RSPO1, R-spondin-1 in Homo sapiens [Q2MKA7]

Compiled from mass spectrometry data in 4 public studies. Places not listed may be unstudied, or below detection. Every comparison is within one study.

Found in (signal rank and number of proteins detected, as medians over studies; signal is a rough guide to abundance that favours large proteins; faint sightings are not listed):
- colon organoids  #1400 of 2200 (1 study)
- prostate cancer organoids  #2800 of 7100 (1 study)
- jejunal enteroids  #4100 of 6700 (1 study)
- intestinal organoid monolayers (Homo sapiens with microbial community)  #4000 of 6300 (1 study)

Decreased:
- human jejunal enteroids derived from adult stem cells | apical-out suspension culture vs Matrigel culture, both in differentiation medium for 6 days | quantified only in Matrigel enteroids (n=4)
- patient-derived organoids from metastatic prostate cancer (line B110L) | olaparib plus abiraterone (24 h) vs untreated | 1.5-fold (n=2)